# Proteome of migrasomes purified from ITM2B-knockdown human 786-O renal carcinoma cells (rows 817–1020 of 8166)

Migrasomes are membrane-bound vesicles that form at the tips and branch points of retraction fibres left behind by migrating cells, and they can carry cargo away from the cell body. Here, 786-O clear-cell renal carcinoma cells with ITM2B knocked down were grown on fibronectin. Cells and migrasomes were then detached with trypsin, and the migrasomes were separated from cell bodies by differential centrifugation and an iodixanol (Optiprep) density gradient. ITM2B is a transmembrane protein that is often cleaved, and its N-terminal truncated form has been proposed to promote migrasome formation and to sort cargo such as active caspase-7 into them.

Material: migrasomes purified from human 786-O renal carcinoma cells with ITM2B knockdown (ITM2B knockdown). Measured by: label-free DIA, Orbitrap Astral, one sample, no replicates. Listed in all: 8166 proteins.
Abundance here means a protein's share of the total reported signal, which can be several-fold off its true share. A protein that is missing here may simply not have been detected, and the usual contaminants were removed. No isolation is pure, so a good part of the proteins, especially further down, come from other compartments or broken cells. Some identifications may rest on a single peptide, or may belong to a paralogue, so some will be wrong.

| symbol | accession | description | share (ppm) | known location |
| --- | --- | --- | --- | --- |
| RAB8A | P61006 | Ras-related protein Rab-8A | 190 | cell membrane and Golgi |
| SLC38A1 | Q9H2H9 | Sodium-coupled neutral amino acid symporter 1 | 190 | cell membrane |
| CIAPIN1 | Q6FI81 | Anamorsin | 190 | cytoplasm and nucleus |
| TMBIM6 | P55061 | Bax inhibitor 1 | 190 | endoplasmic reticulum |
| CRTAP | O75718 | Cartilage-associated protein | 190 | secreted and extracellular space |
| EIF3I | Q13347 | Eukaryotic translation initiation factor 3 subunit I | 190 | cytoplasm |
| PMPCA | Q10713 | Mitochondrial-processing peptidase subunit alpha | 190 | mitochondrion |
| TXNDC17 | Q9BRA2 | Thioredoxin domain-containing protein 17 | 190 | cytoplasm |
| LYPLA2 | O95372 | Acyl-protein thioesterase 2 | 190 | cytoplasm |
| TOMM22 | Q9NS69 | Mitochondrial import receptor subunit TOM22 homolog | 190 | mitochondrion |
| SBDS | Q9Y3A5 | Ribosome maturation protein SBDS | 190 | cytoplasm and nucleus |
| SARS1 | P49591 | Serine--tRNA ligase, cytoplasmic | 190 | cytoplasm and nucleus |
| NCKAP1 | Q9Y2A7 | Nck-associated protein 1 | 190 | cell membrane and cell projection |
| RHOG | P84095 | Rho-related GTP-binding protein RhoG | 190 | cell membrane |
| PGRMC2 | O15173 | Membrane-associated progesterone receptor component 2 | 190 | membrane and nucleus |
| ITGA1 | P56199 | Integrin alpha-1 | 190 | membrane |
| ERLIN1 | O75477 | Erlin-1 | 190 | endoplasmic reticulum |
| MFN1 | Q8IWA4 | Mitofusin-1 | 190 | mitochondrion and cytoplasm |
| PCK2 | Q16822 | Phosphoenolpyruvate carboxykinase [GTP], mitochondrial | 190 | mitochondrion |
| LIMA1 | Q9UHB6 | LIM domain and actin-binding protein 1 | 190 | cytoplasm and cell junction |
| SCARB2 | Q14108 | Lysosome membrane protein 2 | 190 | lysosome |
| CAPN1 | P07384 | Calpain-1 catalytic subunit | 190 | cytoplasm and cell membrane |
| GRHPR | Q9UBQ7 | Glyoxylate reductase/hydroxypyruvate reductase | 190 |  |
| DNAJC13 | O75165 | DnaJ homolog subfamily C member 13 | 190 | early endosome and early endosome membrane |
| DPP4 | P27487 | Dipeptidyl peptidase 4 | 190 | secreted and cell membrane |
| GRSF1 | Q12849 | G-rich sequence factor 1 | 190 | mitochondrion and cytoplasm |
| MAT2A | P31153 | S-adenosylmethionine synthase isoform type-2 | 190 |  |
| VKORC1L1 | Q8N0U8 | Vitamin K epoxide reductase complex subunit 1-like protein 1 | 190 | endoplasmic reticulum |
| TIMM23 | O14925 | Mitochondrial import inner membrane translocase subunit Tim23 | 190 | mitochondrion |
| LIMK2 | P53671 | LIM domain kinase 2 | 180 | cytoplasm and cytoskeleton |
| VPS4B | O75351 | Vacuolar protein sorting-associated protein 4B | 180 | late endosome membrane |
| PPA2 | Q9H2U2 | Inorganic pyrophosphatase 2, mitochondrial | 180 | mitochondrion |
| HKDC1 | Q2TB90 | Hexokinase HKDC1 | 180 | cytoplasm and mitochondrion |
| POFUT1 | Q9H488 | GDP-fucose protein O-fucosyltransferase 1 | 180 | endoplasmic reticulum |
| ATAD1 | Q8NBU5 | Outer mitochondrial transmembrane helix translocase | 180 | mitochondrion and peroxisome |
| HSD17B4 | P51659 | Peroxisomal multifunctional enzyme type 2 | 180 | peroxisome |
| RPL13A | P40429 | Large ribosomal subunit protein uL13 | 180 | cytoplasm |
| SCP2 | P22307 | Sterol carrier protein 2 | 180 | peroxisome and cytoplasm |
| PSMC6 | P62333 | 26S proteasome regulatory subunit 10B | 180 | cytoplasm and nucleus |
| EMC1 | Q8N766 | ER membrane protein complex subunit 1 | 180 | endoplasmic reticulum |
| ILK | Q13418 | Scaffold protein ILK | 180 | cell junction and focal adhesion |
| VMA21 | Q3ZAQ7 | Vacuolar ATPase assembly integral membrane protein VMA21 | 180 | endoplasmic reticulum and cytoplasmic vesicle |
| SRP9 | P49458 | Signal recognition particle 9 kDa protein | 180 | cytoplasm |
| PRMT1 | Q99873 | Protein arginine N-methyltransferase 1 | 180 | nucleus and nucleoplasm |
| GABPA | Q06546 | GA-binding protein alpha chain | 180 | nucleus |
| GSS | P48637 | Glutathione synthetase | 180 |  |
| VAMP2 | P63027 | Vesicle-associated membrane protein 2 | 180 | cytoplasmic vesicle and secretory vesicle |
| TRMT10C | Q7L0Y3 | tRNA methyltransferase 10 homolog C | 180 | mitochondrion |
| ANTXR1 | Q9H6X2 | Anthrax toxin receptor 1 | 180 | cell membrane and cell projection |
| RAP1B | P61224 | Ras-related protein Rap-1b | 180 | cell membrane and cytoplasm |
| BLMH | Q13867 | Bleomycin hydrolase | 180 | cytoplasm and cytoplasmic granule |
| XPO1 | O14980 | Exportin-1 | 180 | cytoplasm and nucleus |
| LARS2 | Q15031 | Leucine--tRNA ligase, mitochondrial | 180 | mitochondrion |
| PRMT5 | O14744 | Protein arginine N-methyltransferase 5 | 180 | cytoplasm and nucleus |
| PLAUR | Q03405 | Urokinase plasminogen activator surface receptor | 180 | cell membrane and cell projection |
| DLD | P09622 | Dihydrolipoyl dehydrogenase, mitochondrial | 180 | mitochondrion and nucleus |
| UBA1 | P22314 | Ubiquitin-like modifier-activating enzyme 1 | 180 | cytoplasm and mitochondrion |
| RPL35 | P42766 | Large ribosomal subunit protein uL29 | 180 | cytoplasm |
| PCYOX1 | Q9UHG3 | Prenylcysteine oxidase 1 | 180 | lysosome |
| CDH2 | P19022 | Cadherin-2 | 180 | cell membrane and sarcolemma |
| TBC1D15 | Q8TC07 | TBC1 domain family member 15 | 180 | cytoplasm |
| AP1G2 | O75843 | AP-1 complex subunit gamma-like 2 | 180 | Golgi and cytoplasmic vesicle membrane |
| SRSF3 | P84103 | Serine/arginine-rich splicing factor 3 | 180 | nucleus and cytoplasm |
| GGT1 | P19440 | Glutathione hydrolase 1 proenzyme | 180 | cell membrane |
| BZW2 | Q9Y6E2 | eIF5-mimic protein 1 | 180 | cytoplasm |
| PSME2 | Q9UL46 | Proteasome activator complex subunit 2 | 180 |  |
| HPCAL1 | P37235 | Hippocalcin-like protein 1 | 180 | membrane |
| COPA | P53621 | Coatomer subunit alpha | 180 | cytoplasm and Golgi |
| MYH10 | P35580 | Myosin-10 | 170 | cell projection and lamellipodium |
| PYGL | P06737 | Glycogen phosphorylase, liver form | 170 | cytoplasm and cytosol |
| CERT1 | Q9Y5P4 | Ceramide transfer protein | 170 | cytoplasm and Golgi |
| TOR1AIP1 | Q5JTV8 | Torsin-1A-interacting protein 1 | 170 | nucleus |
| ECHS1 | P30084 | Enoyl-CoA hydratase, mitochondrial | 170 | mitochondrion |
| PWP1 | Q13610 | Periodic tryptophan protein 1 homolog | 170 | nucleus and nucleolus |
| BCAP29 | Q9UHQ4 | B-cell receptor-associated protein 29 | 170 | endoplasmic reticulum |
| ATAD3A | Q9NVI7 | ATPase family AAA domain-containing protein 3A | 170 | mitochondrion |
| SNRNP200 | O75643 | U5 small nuclear ribonucleoprotein 200 kDa helicase | 170 | nucleus |
| TAPBP | O15533 | Tapasin | 170 | endoplasmic reticulum |
| H2BC26 | Q8N257 | Histone H2B type 3-B | 170 | nucleus and chromosome |
| SMS | P52788 | Spermine synthase | 170 |  |
| HNRNPAB | Q99729 | Heterogeneous nuclear ribonucleoprotein A/B | 170 | nucleus and cytoplasm |
| WDR18 | Q9BV38 | WD repeat-containing protein 18 | 170 | nucleus and nucleolus |
| OXCT1 | P55809 | Succinyl-CoA:3-ketoacid coenzyme A transferase 1, mitochondrial | 170 | mitochondrion |
| NIPBL | Q6KC79 | Nipped-B-like protein | 170 | nucleus and chromosome |
| ARPC5 | O15511 | Actin-related protein 2/3 complex subunit 5 | 170 | cytoplasm and cytoskeleton |
| MT-CO1 | P00395 | Cytochrome c oxidase subunit 1 | 170 | mitochondrion |
| FASN | P49327 | Fatty acid synthase | 170 | cytoplasm and melanosome |
| PSMC1 | P62191 | 26S proteasome regulatory subunit 4 | 170 | cytoplasm and nucleus |
| AP2M1 | Q96CW1 | AP-2 complex subunit mu | 170 | cell membrane and membrane |
| ESYT1 | Q9BSJ8 | Extended synaptotagmin-1 | 170 | endoplasmic reticulum and cell membrane |
| DDX27 | Q96GQ7 | Probable ATP-dependent RNA helicase DDX27 | 170 | nucleus and nucleolus |
| RPL6 | Q02878 | Large ribosomal subunit protein eL6 | 170 | cytoplasm and cytosol |
| EIF2S3 | P41091 | Eukaryotic translation initiation factor 2 subunit 3 | 170 | cytoplasm and cytosol |
| CACYBP | Q9HB71 | Calcyclin-binding protein | 170 | nucleus and cytoplasm |
| KRAS | P01116 | GTPase KRas | 170 | cell membrane and endomembrane system |
| GART | P22102 | Trifunctional purine biosynthetic protein adenosine-3 | 170 |  |
| LIN7C | Q9NUP9 | Protein lin-7 homolog C | 170 | cell membrane and basolateral cell membrane |
| TRRAP | Q9Y4A5 | Transformation/transcription domain-associated protein | 170 | nucleus |
| BLVRB | P30043 | Flavin reductase (NADPH) | 170 | cytoplasm |
| IARS2 | Q9NSE4 | Isoleucine--tRNA ligase, mitochondrial | 170 | mitochondrion |
| RPS19 | P39019 | Small ribosomal subunit protein eS19 | 170 | cytoplasm and nucleus |
| MRPS7 | Q9Y2R9 | Small ribosomal subunit protein uS7m | 170 | mitochondrion |
| SEPTIN10 | Q9P0V9 | Septin-10 | 170 | cytoplasm and cytoskeleton |
| KANK1 | Q14678 | KN motif and ankyrin repeat domain-containing protein 1 | 170 | cytoplasm and cell cortex |
| UTP20 | O75691 | Small subunit processome component 20 homolog | 170 | nucleus and nucleolus |
| CTSS | P25774 | Cathepsin S | 170 | lysosome and secreted |
| ALDH9A1 | P49189 | 4-trimethylaminobutyraldehyde dehydrogenase | 170 | cytoplasm and cytosol |
| NDUFB10 | O96000 | NADH dehydrogenase [ubiquinone] 1 beta subcomplex subunit 10 | 170 | mitochondrion |
| COPS5 | Q92905 | COP9 signalosome complex subunit 5 | 170 | cytoplasm and cytosol |
| MTPAP | Q9NVV4 | Poly(A) RNA polymerase, mitochondrial | 170 | cytoplasm and mitochondrion |
| MTHFD2 | P13995 | Bifunctional methylenetetrahydrofolate dehydrogenase/cyclohydrolase, mitochondrial | 170 | mitochondrion |
| GSPT1 | P15170 | Eukaryotic peptide chain release factor GTP-binding subunit ERF3A | 170 |  |
| ILF2 | Q12905 | Interleukin enhancer-binding factor 2 | 170 | nucleus and nucleolus |
| YARS1 | P54577 | Tyrosine--tRNA ligase, cytoplasmic | 170 | cytoplasm and nucleus |
| MARCKS | P29966 | Myristoylated alanine-rich C-kinase substrate | 170 | cell membrane and cytoplasm |
| USP34 | Q70CQ2 | Ubiquitin carboxyl-terminal hydrolase 34 | 170 |  |
| PIH1D1 | Q9NWS0 | PIH1 domain-containing protein 1 | 160 | nucleus |
| DBN1 | Q16643 | Drebrin | 160 | cytoplasm and cell projection |
| YEATS4 | O95619 | YEATS domain-containing protein 4 | 160 | nucleus |
| PRPF6 | O94906 | Pre-mRNA-processing factor 6 | 160 | nucleus and nucleoplasm |
| ABCD3 | P28288 | ATP-binding cassette sub-family D member 3 | 160 | peroxisome |
| GLRX5 | Q86SX6 | Glutaredoxin-related protein 5, mitochondrial | 160 | mitochondrion |
| PSMB9 | P28065 | Proteasome subunit beta type-9 | 160 | cytoplasm and nucleus |
| SRM | P19623 | Spermidine synthase | 160 |  |
| CSDE1 | O75534 | Cold shock domain-containing protein E1 | 160 | cytoplasm and stress granule |
| KRTCAP2 | Q8N6L1 | Dolichyl-diphosphooligosaccharide--protein glycosyltransferase subunit KCP2 | 160 | endoplasmic reticulum |
| TACO1 | Q9BSH4 | Translational activator of cytochrome c oxidase 1 | 160 | mitochondrion |
| CSNK2A1 | P68400 | Casein kinase II subunit alpha | 160 | nucleus |
| TTYH3 | Q9C0H2 | Protein tweety homolog 3 | 160 | cell membrane |
| HEATR5B | Q9P2D3 | HEAT repeat-containing protein 5B | 160 | cytoplasm and perinuclear region |
| ATP13A1 | Q9HD20 | Endoplasmic reticulum transmembrane helix translocase | 160 | endoplasmic reticulum |
| PPP4C | P60510 | Serine/threonine-protein phosphatase 4 catalytic subunit | 160 | cytoplasm and nucleus |
| RBM17 | Q96I25 | Splicing factor 45 | 160 | nucleus |
| MRPL13 | Q9BYD1 | Large ribosomal subunit protein uL13m | 160 | mitochondrion |
| BZW1 | Q7L1Q6 | eIF5-mimic protein 2 | 160 |  |
| TMEM11 | P17152 | Transmembrane protein 11, mitochondrial | 160 | mitochondrion |
| M6PR | P20645 | Cation-dependent mannose-6-phosphate receptor | 160 | lysosome |
| CSRP1 | P21291 | Cysteine and glycine-rich protein 1 | 160 | nucleus |
| GCC2 | Q8IWJ2 | GRIP and coiled-coil domain-containing protein 2 | 160 | cytoplasm and Golgi |
| EIF3A | Q14152 | Eukaryotic translation initiation factor 3 subunit A | 160 | cytoplasm |
| CLPTM1 | O96005 | Putative lipid scramblase CLPTM1 | 160 | membrane |
| HSPH1 | Q92598 | Heat shock protein 105 kDa | 160 | cytoplasm |
| NARS1 | O43776 | Asparagine--tRNA ligase, cytoplasmic | 160 | cytoplasm |
| PUSL1 | Q8N0Z8 | tRNA pseudouridine synthase-like 1 | 160 |  |
| PRPSAP2 | O60256 | Phosphoribosyl pyrophosphate synthase-associated protein 2 | 160 |  |
| PTDSS1 | P48651 | Phosphatidylserine synthase 1 | 160 | endoplasmic reticulum |
| FN1 | P02751 | Fibronectin | 160 | secreted and extracellular space |
| PAFAH1B1 | P43034 | Platelet-activating factor acetylhydrolase IB subunit beta | 160 | cytoplasm and cytoskeleton |
| TXN2 | Q99757 | Thioredoxin, mitochondrial | 160 | mitochondrion |
| CTPS1 | P17812 | CTP synthase 1 | 160 | cytoplasm and cytosol |
| NAMPT | P43490 | Nicotinamide phosphoribosyltransferase | 160 | nucleus and cytoplasm |
| SLC25A11 | Q02978 | Mitochondrial 2-oxoglutarate/malate carrier protein | 160 | mitochondrion |
| WDR3 | Q9UNX4 | WD repeat-containing protein 3 | 160 | nucleus and nucleolus |
| ATP5F1E/ATP5F1EP2 | P56381 | ATP synthase F(1) complex subunit epsilon, mitochondrial | 160 | mitochondrion |
| PSMD12 | O00232 | 26S proteasome non-ATPase regulatory subunit 12 | 160 |  |
| MACROH2A1 | O75367 | Core histone macro-H2A.1 | 160 | nucleus and chromosome |
| CSNK2B | P67870 | Casein kinase II subunit beta | 160 | nucleus |
| DUT | P33316 | Deoxyuridine 5'-triphosphate nucleotidohydrolase, mitochondrial | 160 | nucleus and mitochondrion |
| OCIAD1 | Q9NX40 | OCIA domain-containing protein 1 | 150 | endosome |
| AK2 | P54819 | Adenylate kinase 2, mitochondrial | 150 | mitochondrion |
| EIF1 | P41567 | Eukaryotic translation initiation factor 1 | 150 | cytoplasm |
| HMGB1 | P09429 | High mobility group protein B1 | 150 | nucleus and chromosome |
| SLC26A2 | P50443 | Sulfate transporter | 150 | cell membrane and apical cell membrane |
| UQCRH | P07919 | Cytochrome b-c1 complex subunit 6, mitochondrial | 150 | mitochondrion |
| P4HA2 | O15460 | Prolyl 4-hydroxylase subunit alpha-2 | 150 | endoplasmic reticulum |
| STRIP2 | Q9ULQ0 | Striatin-interacting protein 2 | 150 | cytoplasm |
| PPP3CA | Q08209 | Protein phosphatase 3 catalytic subunit alpha | 150 | cytoplasm and cell membrane |
| ME2 | P23368 | NAD-dependent malic enzyme, mitochondrial | 150 | mitochondrion |
| TMEM14C | Q9P0S9 | Transmembrane protein 14C | 150 | mitochondrion |
| KIF4A | O95239 | Chromosome-associated kinesin KIF4A | 150 | nucleus and cytoplasm |
| PCCA | P05165 | Propionyl-CoA carboxylase alpha chain, mitochondrial | 150 | mitochondrion |
| LIMS1 | P48059 | LIM and senescent cell antigen-like-containing domain protein 1 | 150 | cell junction and focal adhesion |
| NAA35 | Q5VZE5 | N-alpha-acetyltransferase 35, NatC auxiliary subunit | 150 | cytoplasm |
| DAP3 | P51398 | Small ribosomal subunit protein mS29 | 150 | mitochondrion |
| GPS1 | Q13098 | COP9 signalosome complex subunit 1 | 150 | cytoplasm and nucleus |
| NPEPPS | P55786 | Puromycin-sensitive aminopeptidase | 150 | cytoplasm and cytosol |
| IPO5 | O00410 | Importin-5 | 150 | cytoplasm and nucleus |
| APOL2 | Q9BQE5 | Apolipoprotein L2 | 150 | cytoplasm |
| NDUFA5 | Q16718 | NADH dehydrogenase [ubiquinone] 1 alpha subcomplex subunit 5 | 150 | mitochondrion |
| GFPT1 | Q06210 | Glutamine--fructose-6-phosphate aminotransferase [isomerizing] 1 | 150 |  |
| PSMB7 | Q99436 | Proteasome subunit beta type-7 | 150 | cytoplasm and nucleus |
| PA2G4 | Q9UQ80 | Proliferation-associated protein 2G4 | 150 | cytoplasm and nucleus |
| POLDIP2 | Q9Y2S7 | Polymerase delta-interacting protein 2 | 150 | mitochondrion and nucleus |
| ASCC3 | Q8N3C0 | Activating signal cointegrator 1 complex subunit 3 | 150 | nucleus and cytoplasm |
| IPO9 | Q96P70 | Importin-9 | 150 | cytoplasm and nucleus |
| NUTF2 | P61970 | Nuclear transport factor 2 | 150 | cytoplasm and cytosol |
| PPOX | P50336 | Protoporphyrinogen oxidase | 150 | mitochondrion |
| TMEM205 | Q6UW68 | Transmembrane protein 205 | 150 | membrane |
| TMEM70 | Q9BUB7 | Transmembrane protein 70, mitochondrial | 150 | mitochondrion |
| LBR | Q14739 | Delta(14)-sterol reductase LBR | 150 | nucleus and endoplasmic reticulum |
| AIFM1 | O95831 | Apoptosis-inducing factor 1, mitochondrial | 150 | mitochondrion and cytoplasm |
| TRIM23 | P36406 | E3 ubiquitin-protein ligase TRIM23 | 150 | cytoplasm and endomembrane system |
| SLC44A1 | Q8WWI5 | Choline transporter-like protein 1 | 150 | cell membrane and mitochondrion |
| PCBP3 | P57721 | Poly(rC)-binding protein 3 | 150 | cytoplasm |
| AFG3L2 | Q9Y4W6 | Mitochondrial inner membrane m-AAA protease component AFG3L2 | 150 | mitochondrion |
| FARSA | Q9Y285 | Phenylalanine--tRNA ligase alpha subunit | 150 | cytoplasm |
| FLOT1 | O75955 | Flotillin-1 | 150 | cell membrane and endosome |
| EIF2S1 | P05198 | Eukaryotic translation initiation factor 2 subunit 1 | 150 | cytoplasm and stress granule |
| HCCS | P53701 | Holocytochrome c-type synthase | 150 | mitochondrion and membrane |
| H2AC21 | Q8IUE6 | Histone H2A type 2-B | 150 | nucleus and chromosome |
| PFKL | P17858 | ATP-dependent 6-phosphofructokinase, liver type | 150 | cytoplasm |
| MIOS | Q9NXC5 | GATOR2 complex protein MIOS | 150 | lysosome |
| NCOA5 | Q9HCD5 | Nuclear receptor coactivator 5 | 150 | nucleus |
| XRCC5 | P13010 | X-ray repair cross-complementing protein 5 | 150 | nucleus and nucleolus |